== TG 61:5 ==

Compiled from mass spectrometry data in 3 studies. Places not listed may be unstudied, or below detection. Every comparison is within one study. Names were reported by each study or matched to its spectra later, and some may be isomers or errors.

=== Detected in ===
- blood plasma (Homo sapiens) — 1 study
- Hep3B cells (Homo sapiens) — 1 study
- inguinal adipose tissue (Mus musculus) — 1 study
- perigonadal adipose tissue (Mus musculus) — 1 study
- blood plasma (Rattus norvegicus) — 1 study

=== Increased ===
- human Hep3B cells expressing wild-type PNPLA3 | oleic acid (24 h) vs basal medium, in wild-type PNPLA3 cells | 2.4-fold (n=12)